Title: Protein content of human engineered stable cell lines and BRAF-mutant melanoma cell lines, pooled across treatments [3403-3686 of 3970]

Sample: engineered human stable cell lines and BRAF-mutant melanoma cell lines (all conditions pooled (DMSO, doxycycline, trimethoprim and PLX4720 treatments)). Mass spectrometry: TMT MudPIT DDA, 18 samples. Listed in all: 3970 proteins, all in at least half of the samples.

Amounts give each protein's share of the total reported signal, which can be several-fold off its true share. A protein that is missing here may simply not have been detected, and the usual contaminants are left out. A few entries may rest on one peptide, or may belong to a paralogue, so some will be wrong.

Gene,Name,Abundance (ppm),Found in
NFX1,Transcriptional repressor NF-X1,15,18/18
DAXX,Death domain-associated protein 6,15,18/18
CPT1A,"Carnitine O-palmitoyltransferase 1, liver isoform",15,18/18
UNK,RING finger protein unkempt homolog,15,18/18
SLC30A1,Proton-coupled zinc antiporter SLC30A1,15,18/18
NDUFB1,NADH dehydrogenase [ubiquinone] 1 beta subcomplex subunit 1,15,18/18
FOXG1,Forkhead box protein G1,15,18/18
ERICH1,Glutamate-rich protein 1,15,18/18
CD276,CD276 antigen,15,18/18
MRTFB,Myocardin-related transcription factor B,15,18/18
MID1IP1,Mid1-interacting protein 1,15,18/18
EPS8,Epidermal growth factor receptor kinase substrate 8,15,18/18
MRPS10,Small ribosomal subunit protein uS10m,14,18/18
TRIP11,Thyroid receptor-interacting protein 11,14,18/18
TMEM192,Transmembrane protein 192,14,18/18
NEMP1,Nuclear envelope integral membrane protein 1,14,18/18
VAV2,Guanine nucleotide exchange factor VAV2,14,18/18
TEX264,Testis-expressed protein 264,14,18/18
ZNF148,Zinc finger protein 148,14,18/18
PPM1E,Protein phosphatase 1E,14,18/18
LPP,Lipoma-preferred partner,14,18/18
NR2F2,COUP transcription factor 2,14,18/18
SOX2,Transcription factor SOX-2,14,18/18
PDCL,Phosducin-like protein,14,18/18
BAG4,BAG family molecular chaperone regulator 4,14,18/18
PTDSS2,Phosphatidylserine synthase 2,14,18/18
PANK1,Pantothenate kinase 1,14,18/18
WDR26,WD repeat-containing protein 26,14,18/18
CDK8,Cyclin-dependent kinase 8,14,18/18
VIRMA,Protein virilizer homolog,14,18/18
HIRA,Protein HIRA,14,18/18
LGALS1,Galectin-1,14,18/18
COL14A1,Collagen alpha-1(XIV) chain,14,18/18
GFER,FAD-linked sulfhydryl oxidase ALR,14,18/18
KAT6A,Histone acetyltransferase KAT6A,14,18/18
SLIT1,Slit homolog 1 protein,14,18/18
SMARCD1,SWI/SNF-related matrix-associated actin-dependent regulator of chromatin subfamily D member 1,14,18/18
SFXN2,Sideroflexin-2,14,18/18
TSC2,Tuberin,14,18/18
SLC30A7,Zinc transporter 7,14,18/18
ARHGEF1,Rho guanine nucleotide exchange factor 1,14,18/18
PLD3,5'-3' exonuclease PLD3,14,18/18
MAP3K20,Mitogen-activated protein kinase kinase kinase 20,14,18/18
BECN1,Beclin-1,14,18/18
GBE1,"1,4-alpha-glucan-branching enzyme",14,18/18
PALM,Paralemmin-1,14,18/18
RPUSD2,Pseudouridylate synthase RPUSD2,14,18/18
STX8,Syntaxin-8,14,18/18
STX3,Syntaxin-3,14,18/18
NSA2,Ribosome biogenesis protein NSA2 homolog,14,18/18
DST,Dystonin,14,18/18
ARHGEF12,Rho guanine nucleotide exchange factor 12,14,18/18
MCU,"Calcium uniporter protein, mitochondrial",14,18/18
IQCB1,IQ calmodulin-binding motif-containing protein 1,14,18/18
TFDP1,Transcription factor Dp-1,14,18/18
PCYT2,Ethanolamine-phosphate cytidylyltransferase,14,18/18
PMVK,Phosphomevalonate kinase,14,18/18
SENP8,Sentrin-specific protease 8,14,18/18
KMT2B,Histone-lysine N-methyltransferase 2B,14,18/18
PHF2,Lysine-specific demethylase PHF2,14,18/18
EHD1,EH domain-containing protein 1,13,18/18
NUDT2,Bis(5'-nucleosyl)-tetraphosphatase [asymmetrical],13,18/18
SMYD4,Protein-lysine N-methyltransferase SMYD4,13,18/18
PACSIN3,Protein kinase C and casein kinase substrate in neurons protein 3,13,18/18
NFYA,Nuclear transcription factor Y subunit alpha,13,18/18
ABHD2,Monoacylglycerol lipase ABHD2,13,18/18
NDUFB11,"NADH dehydrogenase [ubiquinone] 1 beta subcomplex subunit 11, mitochondrial",13,18/18
STAU2,Double-stranded RNA-binding protein Staufen homolog 2,13,18/18
CDC23,Cell division cycle protein 23 homolog,13,18/18
GCFC2,Intron Large complex component GCFC2,13,18/18
MYO1E,Unconventional myosin-Ie,13,18/18
SLC38A2,Sodium-coupled neutral amino acid symporter 2,13,18/18
TTC7B,Tetratricopeptide repeat protein 7B,13,18/18
CDC42BPA,Serine/threonine-protein kinase MRCK alpha,13,18/18
DESI2,Deubiquitinase DESI2,13,18/18
PLEKHA1,Pleckstrin homology domain-containing family A member 1,13,18/18
AP1S2,AP-1 complex subunit sigma-2,13,18/18
TARBP2,RISC-loading complex subunit TARBP2,13,18/18
TSEN54,tRNA-splicing endonuclease subunit Sen54,13,18/18
THTPA,Thiamine-triphosphatase,13,18/18
PMPCB,Mitochondrial-processing peptidase subunit beta,13,18/18
VPS37C,Vacuolar protein sorting-associated protein 37C,13,18/18
POLD2,DNA polymerase delta subunit 2,13,18/18
APC,Adenomatous polyposis coli protein,13,18/18
NR2F6,Nuclear receptor subfamily 2 group F member 6,13,18/18
CNOT10,CCR4-NOT transcription complex subunit 10,13,18/18
MRPL55,Large ribosomal subunit protein mL55,13,18/18
TBC1D10A,TBC1 domain family member 10A,13,18/18
TUBB8,Tubulin beta-8 chain,13,18/18
EXOSC1,Exosome complex component CSL4,13,18/18
TCF25,Ribosome quality control complex subunit TCF25,13,18/18
ARMC10,Armadillo repeat-containing protein 10,13,18/18
KIF3B,Kinesin-like protein KIF3B,13,18/18
POTEJ,POTE ankyrin domain family member J,13,18/18
NIPSNAP2,Protein NipSnap homolog 2,13,18/18
SQSTM1,Sequestosome-1,13,18/18
CTCF,Transcriptional repressor CTCF,13,18/18
ALDH6A1,"Methylmalonate-semialdehyde/malonate-semialdehyde dehydrogenase [acylating], mitochondrial",13,18/18
MED15,Mediator of RNA polymerase II transcription subunit 15,13,18/18
TOR1A,Torsin-1A,13,18/18
SMG8,Nonsense-mediated mRNA decay factor SMG8,13,18/18
ERAL1,"GTPase Era, mitochondrial",13,18/18
ROBO1,Roundabout homolog 1,13,18/18
IKBIP,Inhibitor of nuclear factor kappa-B kinase-interacting protein,13,18/18
LSG1,Large subunit GTPase 1 homolog,12,18/18
ANKZF1,tRNA endonuclease ANKZF1,12,18/18
ANKRD54,Ankyrin repeat domain-containing protein 54,12,18/18
UXT,Protein UXT,12,18/18
HTRA2,"Serine protease HTRA2, mitochondrial",12,18/18
RTN3,Reticulon-3,12,18/18
BORCS5,BLOC-1-related complex subunit 5,12,18/18
ABR,Active breakpoint cluster region-related protein,12,18/18
ELP3,Elongator complex protein 3,12,18/18
SEC23A,Protein transport protein Sec23A,12,18/18
BRD7,Bromodomain-containing protein 7,12,18/18
ASAH1,Acid ceramidase,12,18/18
MAP2K1,Dual specificity mitogen-activated protein kinase kinase 1,12,18/18
EIF4EBP2,Eukaryotic translation initiation factor 4E-binding protein 2,12,18/18
TRIR,Telomerase RNA component interacting RNase,12,18/18
RSBN1L,Lysine-specific demethylase RSBN1L,12,18/18
STXBP2,Syntaxin-binding protein 2,12,18/18
NR2F1,COUP transcription factor 1,12,18/18
MTMR14,"Phosphatidylinositol-3,5-bisphosphate 3-phosphatase MTMR14",12,18/18
RNF220,E3 ubiquitin-protein ligase RNF220,12,18/18
WDR4,tRNA (guanine-N(7)-)-methyltransferase non-catalytic subunit WDR4,12,18/18
USE1,Vesicle transport protein USE1,12,18/18
PPIG,Peptidyl-prolyl cis-trans isomerase G,12,18/18
ARPC5,Actin-related protein 2/3 complex subunit 5,12,18/18
RTN4IP1,"NAD(P)H oxidoreductase RTN4IP1, mitochondrial",12,18/18
LMF2,Lipase maturation factor 2,12,18/18
NSL1,Kinetochore-associated protein NSL1 homolog,12,18/18
GGCX,Vitamin K-dependent gamma-carboxylase,12,18/18
EMC9,ER membrane protein complex subunit 9,12,18/18
SH3GL3,Endophilin-A3,12,18/18
JTB,Protein JTB,12,18/18
SKP2,S-phase kinase-associated protein 2,12,18/18
CTSL,Procathepsin L,12,18/18
COPS7B,COP9 signalosome complex subunit 7b,12,18/18
SLC33A1,Acetyl-coenzyme A transporter 1,12,18/18
NIPSNAP3A,Protein NipSnap homolog 3A,12,18/18
MOGAT3,2-acylglycerol O-acyltransferase 3,12,18/18
PIK3C3,Phosphatidylinositol 3-kinase catalytic subunit type 3,12,18/18
GMEB1,Glucocorticoid modulatory element-binding protein 1,12,18/18
SLC19A1,Reduced folate transporter,12,18/18
ERCC2,General transcription and DNA repair factor IIH helicase subunit XPD,12,18/18
NBN,Nibrin,12,18/18
MYH14,Myosin-14,12,18/18
RALBP1,RalA-binding protein 1,12,18/18
ZNF830,Zinc finger protein 830,12,18/18
RAPGEF1,Rap guanine nucleotide exchange factor 1,12,18/18
LARP7,La-related protein 7,12,18/18
ACBD5,Acyl-CoA-binding domain-containing protein 5,12,18/18
CGN,Cingulin,12,18/18
TSR3,18S rRNA aminocarboxypropyltransferase,12,18/18
CCDC85C,Coiled-coil domain-containing protein 85C,11,18/18
BRD8,Bromodomain-containing protein 8,11,18/18
RPLP1,Large ribosomal subunit protein P1,11,18/18
ZSWIM8,Zinc finger SWIM domain-containing protein 8,11,18/18
C3orf38,Uncharacterized protein C3orf38,11,18/18
HTATIP2,Protein HTATIP2,11,18/18
ABCB10,"ATP-binding cassette sub-family B member 10, mitochondrial",11,18/18
MTMR3,"Phosphatidylinositol-3,5-bisphosphate 3-phosphatase MTMR3",11,18/18
DNTTIP2,Deoxynucleotidyltransferase terminal-interacting protein 2,11,18/18
GTF2E1,General transcription factor IIE subunit 1,11,18/18
NUDT12,NAD-capped RNA hydrolase NUDT12,11,18/18
SBF1,Myotubularin-related protein 5,11,18/18
PDLIM7,PDZ and LIM domain protein 7,11,18/18
HSD17B8,(3R)-3-hydroxyacyl-CoA dehydrogenase,11,18/18
POLR1H,DNA-directed RNA polymerase I subunit RPA12,11,18/18
LSM6,U6 snRNA-associated Sm-like protein LSm6,11,18/18
NFKB2,Nuclear factor NF-kappa-B p100 subunit,11,18/18
MARVELD2,MARVEL domain-containing protein 2,11,18/18
PKP4,Plakophilin-4,11,18/18
ADAT2,tRNA-specific adenosine deaminase 2,11,18/18
MEN1,Menin,11,18/18
APP,Amyloid-beta precursor protein,11,18/18
KNTC1,Kinetochore-associated protein 1,11,18/18
LYRM7,Complex III assembly factor LYRM7,11,18/18
HARS2,"Histidine--tRNA ligase, mitochondrial",11,18/18
CHCHD1,Small ribosomal subunit protein mS37,11,18/18
MMS19,MMS19 nucleotide excision repair protein homolog,11,18/18
MYOM1,Myomesin-1,11,18/18
B4GALT1,"Beta-1,4-galactosyltransferase 1",11,18/18
GFM2,"Ribosome-releasing factor 2, mitochondrial",11,18/18
TK1,"Thymidine kinase, cytosolic",11,18/18
CBX1,Chromobox protein homolog 1,11,18/18
VPS52,Vacuolar protein sorting-associated protein 52 homolog,11,18/18
HOMER1,Homer protein homolog 1,11,18/18
ARHGEF18,Rho guanine nucleotide exchange factor 18,11,18/18
C5orf22,UPF0489 protein C5orf22,11,18/18
TRNT1,"CCA tRNA nucleotidyltransferase 1, mitochondrial",11,18/18
EGFR,Epidermal growth factor receptor,11,18/18
TBL3,Transducin beta-like protein 3,11,18/18
ZNF579,Zinc finger protein 579,11,18/18
CENPU,Centromere protein U,11,18/18
SFN,14-3-3 protein sigma,11,18/18
RUFY1,RUN and FYVE domain-containing protein 1,11,18/18
MEAK7,MTOR-associated protein MEAK7,11,18/18
RALGAPB,Ral GTPase-activating protein subunit beta,11,18/18
CD46,Membrane cofactor protein,11,18/18
SNAPC3,snRNA-activating protein complex subunit 3,11,17/18
SMG1,Serine/threonine-protein kinase SMG1,11,18/18
PPP1CA,Serine/threonine-protein phosphatase PP1-alpha catalytic subunit,11,18/18
LCMT2,tRNA wybutosine-synthesizing protein 4,11,18/18
LCLAT1,Lysocardiolipin acyltransferase 1,11,18/18
SLC35E1,Solute carrier family 35 member E1,11,18/18
UFSP2,Ufm1-specific protease 2,10,18/18
RILPL1,RILP-like protein 1,10,18/18
TM9SF2,Transmembrane 9 superfamily member 2,10,18/18
PDLIM3,PDZ and LIM domain protein 3,10,18/18
LIMD1,LIM domain-containing protein 1,10,18/18
ABRACL,Costars family protein ABRACL,10,18/18
PARL,"Presenilin-associated rhomboid-like protein, mitochondrial",10,18/18
NIN,Ninein,10,18/18
CLN5,Bis(monoacylglycero)phosphate synthase CLN5,10,18/18
MRPL14,Large ribosomal subunit protein uL14m,10,18/18
TAF1B,TATA box-binding protein-associated factor RNA polymerase I subunit B,10,18/18
CLPTM1L,Lipid scramblase CLPTM1L,10,18/18
GYG1,Glycogenin-1,10,18/18
CDK2,Cyclin-dependent kinase 2,10,18/18
ECSIT,"Evolutionarily conserved signaling intermediate in Toll pathway, mitochondrial",10,18/18
TSEN15,tRNA-splicing endonuclease subunit Sen15,10,18/18
MRPL42,Large ribosomal subunit protein mL42,10,18/18
VPS33B,Vacuolar protein sorting-associated protein 33B,10,18/18
CHAC2,Glutathione-specific gamma-glutamylcyclotransferase 2,10,18/18
KDM5A,Lysine-specific demethylase 5A,10,18/18
AKAP9,A-kinase anchor protein 9,10,18/18
SP2,Transcription factor Sp2,10,18/18
ZNF239,Zinc finger protein 239,10,18/18
SHCBP1,SHC SH2 domain-binding protein 1,10,18/18
C8orf82,UPF0598 protein C8orf82,10,18/18
CEP97,Centrosomal protein of 97 kDa,10,18/18
CAND2,Cullin-associated NEDD8-dissociated protein 2,10,18/18
SPATS2L,SPATS2-like protein,10,18/18
CABP1,Calcium-binding protein 1,10,18/18
GYS1,"Glycogen [starch] synthase, muscle",9.9,18/18
ILK,Scaffold protein ILK,9.9,18/18
MEIS2,Homeobox protein Meis2,9.9,18/18
RAB6C,Ras-related protein Rab-6C,9.9,18/18
VAMP3,Vesicle-associated membrane protein 3,9.8,18/18
SEPTIN6,Septin-6,9.7,18/18
GPR89B,Golgi pH regulator B,9.7,18/18
COX20,"Cytochrome c oxidase assembly protein COX20, mitochondrial",9.6,18/18
RIOX1,Ribosomal oxygenase 1,9.6,18/18
CRTC3,CREB-regulated transcription coactivator 3,9.6,18/18
AURKAIP1,Small ribosomal subunit protein mS38,9.5,18/18
PPP1R8,Nuclear inhibitor of protein phosphatase 1,9.5,18/18
ABI2,Abl interactor 2,9.5,18/18
PSMD10,26S proteasome non-ATPase regulatory subunit 10,9.5,18/18
SEH1L,Nucleoporin SEH1,9.5,18/18
GCC1,GRIP and coiled-coil domain-containing protein 1,9.5,18/18
NDUFS4,"NADH dehydrogenase [ubiquinone] iron-sulfur protein 4, mitochondrial",9.4,18/18
SMYD2,N-lysine methyltransferase SMYD2,9.4,18/18
HEATR5B,HEAT repeat-containing protein 5B,9.4,18/18
RIPK2,Receptor-interacting serine/threonine-protein kinase 2,9.4,18/18
FAM241B,Protein FAM241B,9.4,18/18
LANCL2,LanC-like protein 2,9.3,18/18
MDP1,Magnesium-dependent phosphatase 1,9.3,18/18
NECTIN2,Nectin-2,9.3,18/18
SAFB2,Scaffold attachment factor B2,9.3,18/18
TCEAL5,Transcription elongation factor A protein-like 5,9.3,18/18
ALKBH3,Alpha-ketoglutarate-dependent dioxygenase alkB homolog 3,9.3,18/18
TOE1,Target of EGR1 protein 1,9.2,18/18
POLR3B,DNA-directed RNA polymerase III subunit RPC2,9.2,18/18
PARN,Poly(A)-specific ribonuclease PARN,9.2,18/18
MPV17L2,Mpv17-like protein 2,9.2,18/18
CIZ1,Cip1-interacting zinc finger protein,9.2,18/18
FNBP4,Formin-binding protein 4,9.1,18/18
LSM8,U6 snRNA-associated Sm-like protein LSm8,9.1,18/18
VPS28,Vacuolar protein sorting-associated protein 28 homolog,9.1,18/18
MTMR1,Phosphatidylinositol-3-phosphate phosphatase MTMR1,9.1,18/18
AFG1L,AFG1-like ATPase,9.1,18/18
MIS18A,Protein Mis18-alpha,9.1,18/18
CANT1,Soluble calcium-activated nucleotidase 1,9,18/18
CHAF1A,Chromatin assembly factor 1 subunit A,9,18/18
AAMP,Angio-associated migratory cell protein,9,18/18
PRKAB2,5'-AMP-activated protein kinase subunit beta-2,9,18/18
MTX1,Metaxin-1,9,18/18
DOHH,Deoxyhypusine hydroxylase,9,18/18
CNOT8,CCR4-NOT transcription complex subunit 8,9,18/18
RNF138,E3 ubiquitin-protein ligase RNF138,9,18/18
BRAT1,Integrator complex assembly factor BRAT1,8.9,18/18
KEAP1,Kelch-like ECH-associated protein 1,8.8,18/18
PARD6B,Partitioning defective 6 homolog beta,8.8,18/18